**LFNR1 Ferredoxin--NADP reductase, leaf isozyme 1, chloroplastic in Arabidopsis thaliana [Q9FKW6]**

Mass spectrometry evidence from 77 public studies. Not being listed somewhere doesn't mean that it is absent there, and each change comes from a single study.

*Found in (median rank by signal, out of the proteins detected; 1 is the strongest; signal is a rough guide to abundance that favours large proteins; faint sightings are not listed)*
- leaf epidermis  rank 65 of 3700 (1 study)
- leaf epidermis (Arabidopsis thaliana with Fusarium graminearum)  rank 69 of 3600 (1 study)
- rosette  rank 81 of 2500 (5 studies, 26 to 160)
- shoot  rank 110 of 4400 (5 studies, 80 to 860)
- leaf  rank 80 of 2100 (17 studies, middle half 52 to 100)
- seedling  rank 120 of 3800 (20 studies, middle half 91 to 300)
- seedling (Arabidopsis thaliana with Actinacidiphila bryophytorum)  rank 100 of 2400 (1 study)
- seedling (Arabidopsis thaliana with Actinacidiphila cocklensis)  rank 110 of 2400 (1 study)
- whole plant  rank 270 of 4800 (4 studies, 72 to 570)
- dry seed  rank 460 of 2800 (1 study)
- mature pollen  rank 680 of 3700 (1 study)
- seed  rank 460 of 1400 (3 studies, 280 to 620)
- cell suspension culture  rank 1500 of 4800 (1 study)
- cultured cells  rank 1500 of 3100 (2 studies, 1100 to 1900)
- root  rank 2800 of 4700 (4 studies, 990 to 4200)

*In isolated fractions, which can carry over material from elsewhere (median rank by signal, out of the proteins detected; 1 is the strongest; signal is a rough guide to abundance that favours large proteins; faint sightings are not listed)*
- leaf, soluble fraction  rank 40 of 2000 (2 studies, 14 to 67)
- leaf, thylakoid BN-PAGE band 3  rank 18 of 380 (1 study)
- leaf, thylakoid BN-PAGE band 1  rank 20 of 460 (1 study)
- leaf, thylakoid BN-PAGE band 2  rank 20 of 440 (1 study)
- shoot, thylakoids  rank 50 of 2600 (1 study)
- thylakoid, stroma lamellae  rank 20 of 410 (1 study)
- leaf, chloroplasts  rank 45 of 1400 (1 study)
- leaf, thylakoid membranes  rank 49 of 1100 (3 studies, 32 to 52)
- thylakoid, grana  rank 25 of 240 (1 study)
- leaf, cell wall  rank 110 of 2300 (1 study)
- leaf apoplast, apoplastic fluid  rank 110 of 1400 (2 studies, 93 to 130)
- leaf apoplast, apoplastic fluid (Arabidopsis thaliana with Albugo laibachii)  rank 130 of 2000 (1 study)
- leaf apoplast, apoplastic fluid (Arabidopsis thaliana with Albugo candida)  rank 160 of 2000 (1 study)
- leaf, membranes  rank 160 of 2000 (2 studies, 140 to 190)
- leaf, apoplastic fluid  rank 190 of 1300 (1 study)
- seed, monosomes  rank 540 of 6300 (1 study)
- rosette, apoplast  rank 240 of 820 (1 study)
- leaf, ammonium sulfate fraction  rank 330 of 1300 (1 study)
- seed, polysomes  rank 670 of 5300 (1 study)
- leaf nuclei, nuclear extract  rank 430 of 1600 (1 study)
- cell suspension culture, soluble fraction  rank 1600 of 6000 (1 study)

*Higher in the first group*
- whole seedlings of Arabidopsis thaliana Col-0 grown 3 days in the dark; 24 h white light vs 0 h (etiolated): 3.3× (n=3)
- whole seedlings of Arabidopsis thaliana Col-0 grown 3 days in the dark; 48 h white light vs 0 h (etiolated): 5.2× (n=3)
- whole seedlings of Arabidopsis thaliana Col-0 grown 3 days in the dark; 72 h white light vs 0 h (etiolated): 7.2× (n=3)
- whole seedlings of Arabidopsis thaliana Col-0 grown 3 days in the dark; 96 h white light vs 0 h (etiolated): 7.4× (n=3)
- Arabidopsis thaliana cell suspension cultures; light-grown vs dark-grown: 3.9× (n=4)

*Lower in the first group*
- rosette leaves of hydroponically grown Arabidopsis thaliana Col-0 plants; simultaneous copper and iron deficiency vs control: 1.8× (n=4)
- leaves of 28-day-old Arabidopsis thaliana plants; pNHP1 line vs wild type: 1.6× (n=3)
- leaves of 28-day-old Arabidopsis thaliana plants; pNHP2 line vs wild type: 1.7× (n=3)
- seeds of Arabidopsis thaliana accession Col-0; imbibed (48 h) vs freshly harvested seeds, polysomal fraction: 4.2× (n=3)
- seedlings of Arabidopsis thaliana Col-0; gun1-101 clpc1 double mutant (20 days) vs wild type (11 days): 1.6× (n=3)
- 10-day-old Arabidopsis thaliana Col-0 seedlings grown in liquid culture; flg22 (16 h) vs untreated: 1.7× (n=4)
- 3-day-old Arabidopsis thaliana seedlings; bpg2 mutant with heterozygous uS10c deletion vs wild type: 2.6× (n=3)
- seedlings of Arabidopsis thaliana Col-0; 150 mM NaCl for 2 days vs untreated, in Col-0: 1.8× (n=3)
- 6-day-old Arabidopsis thaliana Col-0 seedlings; lincomycin vs untreated, in Col-0: 14× (n=3)
- 6-day-old Arabidopsis thaliana gun1-102 mutant seedlings; lincomycin vs untreated, in gun1-102 mutant: 15× (n=3)
- whole Arabidopsis thaliana plants; var1-1 mutant vs wild type, under cold stress at 12 °C: 3.8× (n=3)
- shoots of 14-day-old Arabidopsis thaliana seedlings grown on MS Gelzan plates; proUBQ10::sfGFP-MfnG (OMY-producing) vs wild type: 1.7× (n=3)
- Arabidopsis thaliana Col-0 plants; nitrogen starvation vs control with nitrogen: 2× (n=4)
- Arabidopsis thaliana plants; carbon starvation vs control with carbon, in atg5 knockout: 1.9× (n=4)
- Arabidopsis thaliana plants; nitrogen starvation vs control with nitrogen, in atg5 knockout: 2.9× (n=4)
- Arabidopsis thaliana plants; carbon starvation vs control with carbon, in atg7 knockout: 2.5× (n=4); this study has 3 more such comparisons

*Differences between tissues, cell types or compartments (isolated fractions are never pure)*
- Arabidopsis thaliana; purified trichomes vs trichome-depleted leaf: 56× lower (n=4)